== APZ42_011797 (Putative DAZ-associated protein 1) in Daphnia magna ==

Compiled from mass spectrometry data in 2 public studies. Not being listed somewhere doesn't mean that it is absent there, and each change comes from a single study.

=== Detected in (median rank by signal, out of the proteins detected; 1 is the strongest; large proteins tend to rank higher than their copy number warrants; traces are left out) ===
gut — rank 1600 of 5000 (1 study)
whole organism — rank 1200 of 2300 (1 study)
whole body — rank 1700 of 4400 (1 study)